Title: Schizosaccharomyces pombe Biotin--protein ligase (bpl1)

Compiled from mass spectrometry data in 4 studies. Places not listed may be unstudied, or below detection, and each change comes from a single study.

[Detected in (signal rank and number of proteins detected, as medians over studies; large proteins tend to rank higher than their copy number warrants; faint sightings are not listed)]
- cultured cells	rank 1300 of 2400 (3 studies, 1200 to 1400)

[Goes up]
- fission yeast p41-nmt1:slp1 cells grown in EMM | thiamine (6 h, slp1 repression) vs 0 h | 1.6x (n=4)

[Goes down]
- culture medium of Schizosaccharomyces pombe cells grown in defined synthetic medium for 12 h | phosphate starvation for 12 h vs phosphate-replete medium | 1.9x (n=3)